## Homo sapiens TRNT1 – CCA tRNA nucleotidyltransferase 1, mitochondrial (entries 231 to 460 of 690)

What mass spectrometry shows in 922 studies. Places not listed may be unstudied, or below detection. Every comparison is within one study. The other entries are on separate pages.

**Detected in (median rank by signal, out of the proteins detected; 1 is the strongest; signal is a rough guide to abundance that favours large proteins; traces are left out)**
* AML blasts [#2200 of 5800 (2 studies, 2000 to 2300)]
* Calu-3 cells (Homo sapiens with Severe acute respiratory syndrome coronavirus 2) [#2400 of 7400 (3 studies, 1900 to 2900)]
* HFF-1 cells (Homo sapiens with Human betaherpesvirus 5) [#2000 of 5100 (1 study)]
* medulloblastoma [#2500 of 7700 (2 studies, 2300 to 2700)]
* T-REx-293 cells [#2400 of 7100 (2 studies, 2300 to 2500)]
* skin organoid epidermis [#2400 of 7100 (1 study)]
* BE(2)-C cells [#2100 of 5400 (2 studies, 1900 to 2300)]
* SK-BR-3 cells [#2100 of 5600 (3 studies, 910 to 3600)]
* A2780 cells [#2400 of 7300 (3 studies, 1900 to 2700)]
* cerebellum [#1800 of 3800 (2 studies, 1500 to 2000)]
* HPAC cells [#2200 of 6100 (1 study)]
* low-grade serous ovarian carcinoma cell lines [#2100 of 5500 (1 study)]
* breast tumor [#2000 of 4700 (4 studies, 1400 to 2600)]
* iPSC-derived neuronal cells [#2500 of 7600 (1 study)]
* pancreatic duct-like organoids [#2100 of 5200 (2 studies, 1400 to 2700)]
* RPMI-8226 cells [#2300 of 6200 (2 studies, 2100 to 2400)]
* JJN-3 cells [#2600 of 8400 (1 study)]
* Caco-2 cells [#2200 of 5700 (4 studies, 1300 to 3400)]
* SK-MEL-147 cells [#2600 of 8000 (1 study)]
* MFM223 and MDA-MB-231 cells [#2400 of 6900 (1 study)]
* Calu-3 cells [#2500 of 7400 (2 studies, 2000 to 3000)]
* Huh7 cells (Homo sapiens with MERS coronavirus) [#2400 of 6900 (1 study)]
* imBMEP-A cells [#1700 of 3500 (1 study)]
* LP-1 cells [#2600 of 8100 (1 study)]
* double-positive cells [#2200 of 5800 (1 study)]
* MCF10A cells [#2500 of 7200 (5 studies, 1300 to 3600)]
* astrocytes [#2200 of 5600 (1 study)]
* brown adipocytes [#1600 of 3100 (1 study)]
* embryonic stem cells [#2500 of 7200 (5 studies, 2400 to 2700)]
* H460 cells [#2400 of 6500 (1 study)]
* OV231 cells [#2500 of 7200 (1 study)]
* MKN cells [#1400 of 2200 (1 study)]
* neural progenitor cells [#2400 of 6500 (4 studies, 940 to 2700)]
* NCI-H1650 cells [#1700 of 3300 (1 study)]
* UM-UC-3 cells [#1900 of 4100 (2 studies, 1900 to 2000)]
* LNCaP AI cells [#2400 of 6700 (1 study)]
* hepatocyte-like cells [#1700 of 3300 (1 study)]
* NCI-H838 cells [#1700 of 3100 (1 study)]
* MEL202 R625G-DEG cells [#2600 of 7900 (1 study)]
* lentoid bodies [#2800 of 8700 (1 study)]
* BLM cells [#2600 of 7700 (1 study)]
* fibroblasts [#2500 of 7000 (4 studies, 1500 to 3400)]
* OVCAR-8 cells [#2400 of 6300 (2 studies, 1600 to 3200)]
* LOUCY cells [#1800 of 3600 (1 study)]
* KM12C cells [#2500 of 6800 (1 study)]
* renal proximal tubular epithelial cells [#2600 of 7500 (1 study)]
* DAOY cells [#2300 of 5900 (2 studies, 1300 to 3300)]
* Caco-2 cells (Homo sapiens with Severe acute respiratory syndrome coronavirus 2) [#2100 of 5100 (4 studies, 1400 to 3200)]
* H4 cells [#2200 of 5100 (1 study)]
* PC-3 cells [#2400 of 6400 (9 studies, middle half 2200 to 2600)]
* iPSC-derived cardiac cells [#2500 of 6800 (1 study)]
* colon [#2100 of 4600 (4 studies, 1100 to 2400)]
* ovarian tumor [#2600 of 7300 (3 studies, 2300 to 2700)]
* MelJuSo cells [#2500 of 6700 (1 study)]
* skin-derived mast cells [#1900 of 4100 (1 study)]
* OV81.2 cells [#2600 of 7200 (1 study)]
* iPSC-derived midbrain dopaminergic neurons [#2500 of 6800 (2 studies, 2400 to 2600)]
* lung [#2600 of 7300 (4 studies, 2200 to 3100)]
* Huh7 cells [#2600 of 7400 (9 studies, middle half 2300 to 3000)]
* D283 Med cells [#3000 of 9600 (1 study)]
* HepG2 cells [#2400 of 6200 (19 studies, middle half 2100 to 2700)]
* testis [#2300 of 5700 (1 study)]
* H1299 cells [#2600 of 7300 (3 studies, 2200 to 3700)]
* U2OS cells [#2300 of 5400 (17 studies, middle half 1600 to 2800)]
* DLD-1 cells [#2300 of 5600 (6 studies, 810 to 2600)]
* A1847 cells [#2000 of 4400 (1 study)]
* umbilical cord blood [#1400 of 2200 (1 study)]
* KBM-7 cells [#2700 of 7500 (1 study)]
* fibroblasts (Homo sapiens with human cytomegalovirus) [#2500 of 6600 (1 study)]
* HCT116 cells [#2400 of 6000 (24 studies, middle half 1900 to 2900)]
* cartilage chondrocytes [#1700 of 3100 (1 study)]
* renal proximal tubular epithelial cells (Homo sapiens with BK polyomavirus) [#2700 of 7500 (1 study)]
* cerebral cortex [#2300 of 5500 (4 studies, 1900 to 3300)]
* Ewing sarcoma xenograft tumors (Homo sapiens with Mus musculus) [#2300 of 5600 (1 study)]
* OVCAR-3 cells [#2900 of 8700 (2 studies, 2800 to 3000)]
* mammary xenograft tumor (Homo sapiens with Mus musculus) [#2800 of 8100 (1 study)]
* bladder cancer cell lines [#2200 of 4900 (1 study)]
* HPAF-II cells [#1600 of 2700 (3 studies, 940 to 1800)]
* CD8+ CAR-T cells [#2500 of 6400 (1 study)]
* myotubes [#1400 of 2100 (1 study)]
* myospheres [#1600 of 2500 (1 study)]
* patient-derived tumoroids [#2600 of 6600 (1 study)]
* kidney cortex [#2500 of 6200 (1 study)]
* MOLM-13 cells [#2400 of 5800 (3 studies, 1800 to 2800)]
* GP2d cells [#2500 of 6200 (1 study)]
* HT-1080 cells [#2200 of 5000 (5 studies, 1400 to 2800)]
* BJ fibroblasts [#1600 of 2500 (1 study)]
* iPSC-derived midbrain progenitor cells [#2600 of 6700 (1 study)]
* temporal artery [#2100 of 4200 (1 study)]
* colorectal tumor [#2300 of 5100 (4 studies, 970 to 3900)]
* limbal epithelial stem cells [#2000 of 4100 (1 study)]
* Panc-1 cells [#2500 of 6200 (6 studies, 690 to 2900)]
* glioblastoma cells [#2600 of 6800 (4 studies, 1700 to 3800)]
* ALL-SIL cells [#1800 of 3300 (1 study)]
* dermal fibroblasts [#2400 of 5700 (7 studies, 720 to 3900)]
* hippocampal graft (Homo sapiens with Mus musculus) [#2800 of 7600 (1 study)]
* induced pluripotent stem cells [#2800 of 7700 (15 studies, middle half 2200 to 3100)]
* organotypic epidermis [#2600 of 6700 (1 study)]
* MDA-MB-231 cells [#2500 of 6000 (18 studies, middle half 1600 to 3200)]
* anterior lens capsule [#2400 of 5500 (1 study)]
* CD34+ bone marrow cells [#2100 of 4100 (1 study)]
* MIA PaCa-2 cells [#2500 of 6100 (8 studies, middle half 2200 to 3000)]
* LPS141 cells [#2600 of 6600 (1 study)]
* induced hepatocytes [#2500 of 5900 (1 study)]
* iPSC-derived cortical neurons [#2400 of 5500 (2 studies, 1600 to 3200)]
* A431/CCKBR cells [#1900 of 3500 (1 study)]
* HT-29 cells [#3000 of 8300 (4 studies, 2700 to 3100)]
* Capan-2 cells [#2300 of 4900 (1 study)]
* HCC1937 cells [#2100 of 4100 (1 study)]
* Burkitt lymphoma tumor [#2300 of 4900 (1 study)]
* occipital cortex [#2000 of 3800 (1 study)]
* induced regulatory T cells [#1900 of 3500 (1 study)]
* RPE1 cells [#2200 of 4300 (2 studies, 1700 to 2600)]
* OCI-AML2 cells [#2400 of 5200 (2 studies, 2200 to 2600)]
* glioma stem cells [#3000 of 8500 (2 studies, 2900 to 3200)]
* AsPC-1 cells [#2400 of 5300 (2 studies, 2000 to 2800)]
* SUM159PT cells [#2500 of 5600 (5 studies, 1600 to 2600)]
* CD8+ T cell clones [#1800 of 2800 (1 study)]
* ML-2 cells [#2500 of 5800 (1 study)]
* stem cell-derived cardiomyocyte aggregates [#2100 of 4000 (1 study)]
* SGBS preadipocytes [#1700 of 2600 (1 study)]
* MDA-MB-468 cells [#2600 of 6200 (4 studies, 1800 to 2900)]
* SK-N-SH cells (Homo sapiens with Severe acute respiratory syndrome coronavirus 2) [#2300 of 4600 (1 study)]
* VL-17A cells [#2600 of 6100 (1 study)]
* coronary artery smooth muscle cells [#2000 of 3600 (2 studies, 1900 to 2100)]
* T cells [#2100 of 4000 (5 studies, 1700 to 2400)]
* HAP1 cells [#2800 of 7100 (11 studies, middle half 2400 to 2900)]
* pancreas [#2600 of 6200 (3 studies, 2200 to 3200)]
* THP-1 cells [#2600 of 6100 (10 studies, middle half 2300 to 3000)]
* A549 cells (Homo sapiens with Influenza B virus) [#2500 of 5300 (1 study)]
* HEK293 Flp-In cells [#3100 of 8400 (1 study)]
* diffuse intrinsic pontine glioma cells [#1700 of 2600 (1 study)]
* MOLT-16 cells [#1900 of 3400 (1 study)]
* bronchial epithelial cells (Homo sapiens with Severe acute respiratory syndrome-related coronavirus) [#2500 of 5400 (1 study)]
* EGI-1 cells [#2600 of 5800 (1 study)]
* EA.hy926 cells [#3000 of 7900 (2 studies, 2500 to 3500)]
* ReN-derived astrocytes [#1600 of 2300 (1 study)]
* C3A cells [#2000 of 3400 (1 study)]
* NBL-S cells [#2100 of 3900 (1 study)]
* BT-20 cells [#2600 of 6000 (2 studies, 2600 to 2700)]
* peripheral blood AML blasts [#2500 of 5500 (1 study)]
* HSC-6 cells [#1900 of 3200 (1 study)]
* SU.86.86 cells [#3000 of 7900 (1 study)]
* epidermal keratinocytes [#2000 of 3400 (2 studies, 1600 to 2400)]
* 2-cell embryo [#2700 of 6100 (1 study)]
* blood neutrophils [#2100 of 4000 (3 studies, 610 to 2200)]
* thymus [#1900 of 3100 (1 study)]
* ovarian clear cell carcinoma cells [#2700 of 6100 (1 study)]
* SKOV3-IP1 cells [#2700 of 6300 (1 study)]
* bronchoalveolar lavage fluid [#2300 of 4600 (1 study)]
* Huh-7 Lunet cells [#1800 of 2700 (1 study)]
* PL45 cells [#1700 of 2500 (1 study)]
* CCRF-CEM cells [#2100 of 3600 (1 study)]
* urothelial cells (Homo sapiens with BK polyomavirus) [#3000 of 7500 (1 study)]
* retinal pigment epithelium [#2900 of 7100 (1 study)]
* HCCLM3 cells [#2600 of 5800 (1 study)]
* HFF-1 cells [#2500 of 5400 (3 studies, 2100 to 3500)]
* melanoma [#2900 of 7300 (3 studies, 1700 to 3400)]
* urothelial cells [#3000 of 7500 (1 study)]
* exocrine pancreas parenchyma [#2700 of 5900 (1 study)]
* SF188 cells [#1800 of 2800 (1 study)]
* OCI cells [#1900 of 2900 (1 study)]
* GAMG cells [#2900 of 7000 (2 studies, 2500 to 3300)]
* SK-MEL-2 cells [#2800 of 6600 (1 study)]
* frontal cortex [#2600 of 5500 (2 studies, 2300 to 2900)]
* bronchial epithelial cells [#2600 of 5500 (1 study)]
* pancreatic stroma [#2600 of 5300 (1 study)]
* skin tumor [#2800 of 6500 (1 study)]
* KMS-34 cells [#2400 of 4700 (1 study)]
* skeletal muscle myotubes [#2000 of 3400 (2 studies, 1900 to 2200)]
* hematopoietic stem cells [#2100 of 3500 (1 study)]
* premotor cortex [#2100 of 3700 (1 study)]
* synovial fibroblasts [#2700 of 6000 (1 study)]
* KM12 cells [#2600 of 5500 (2 studies, 1500 to 3700)]
* microglia [#3000 of 7200 (1 study)]
* kidney tubulointerstitium [#2900 of 6800 (1 study)]
* P12-ICHIKAWA cells [#2000 of 3300 (1 study)]
* nasal epithelium ALI culture [#2300 of 4300 (1 study)]
* lung microvascular endothelial cells [#2400 of 4600 (1 study)]
* nasal epithelium ALI culture (Homo sapiens with Severe acute respiratory syndrome coronavirus 2) [#2300 of 4300 (1 study)]
* granulosa cells [#2600 of 5200 (2 studies, 2500 to 2600)]
* nasal mucosa [#2200 of 4000 (1 study)]
* cardiac organoids [#2500 of 5000 (2 studies, 2300 to 2800)]
* ChiPS4 cells [#2200 of 3900 (1 study)]
* foreskin fibroblasts [#2500 of 4900 (2 studies, 730 to 4300)]
* SW48 cells [#2100 of 3400 (1 study)]
* skin fibroblasts [#2400 of 4500 (6 studies, 1700 to 2900)]
* K029A cells [#2900 of 6600 (1 study)]
* CA1 region of hippocampus [#2600 of 5300 (1 study)]
* endothelial colony forming cells [#3300 of 8300 (1 study)]
* rectal cancer [#2300 of 4000 (1 study)]
* teratoma [#2100 of 3400 (1 study)]
* paraganglioma [#2100 of 3500 (1 study)]
* colon organoids [#2600 of 5400 (2 studies, 2100 to 3200)]
* SK-HEP-1 cells [#2200 of 3600 (1 study)]
* blastocyst [#2700 of 5800 (1 study)]
* SQ20B cells [#2000 of 3200 (1 study)]
* Tig120 fibroblasts [#2100 of 3500 (1 study)]
* exocrine pancreas [#3000 of 6700 (1 study)]
* ARPE-19 cells [#2900 of 6600 (2 studies, 2300 to 3600)]
* A-498 cells [#3100 of 7400 (1 study)]
* adipocytes [#2200 of 3700 (2 studies, 1700 to 2700)]
* HUVEC [#3100 of 7500 (4 studies, 2200 to 3800)]
* HaCaT cells [#3100 of 7500 (4 studies, 2500 to 3600)]
* PEER cells [#2100 of 3400 (1 study)]
* RD cells [#3200 of 7700 (2 studies, 3000 to 3400)]
* BeWo b30 cells [#2300 of 4000 (1 study)]
* myocardium [#2800 of 6000 (1 study)]
* HUVEC-CS cells [#2800 of 5900 (1 study)]
* SK-N-BE(2) cells [#2900 of 6600 (2 studies, 2300 to 3600)]
* A673 cells [#2800 of 5900 (2 studies, 2100 to 3500)]
* brain microvascular endothelial cells [#2500 of 4900 (5 studies, 2500 to 2800)]
* perirhinal cortex [#2600 of 4900 (1 study)]
* activated CD4+ T cells [#2200 of 3400 (1 study)]
* middle temporal gyrus [#2100 of 3200 (1 study)]
* KARPAS-45 cells [#2100 of 3400 (1 study)]
* myoblasts (Homo sapiens with Zika virus) [#2100 of 3300 (1 study)]
* liver metastasis [#3100 of 7000 (1 study)]
* ovarian carcinoma [#2400 of 4400 (1 study)]
* myoblasts [#2100 of 3400 (1 study)]
* A375R cells [#2800 of 5600 (1 study)]
* LN-229 cells [#2000 of 2900 (1 study)]
* iPSC-derived podocytes [#2100 of 3400 (1 study)]
* dental pulp stem cells [#2400 of 4400 (1 study)]
* IMR-32 cells [#2100 of 3200 (1 study)]
* LX-2 cells [#3200 of 7300 (2 studies, 3100 to 3300)]
* temporal lobe [#2300 of 3800 (1 study)]
* kidney [#2400 of 4200 (4 studies, 1900 to 2600)]
* DKFZ-BT40 cells [#2800 of 5600 (1 study)]
* podocytes [#2000 of 2900 (1 study)]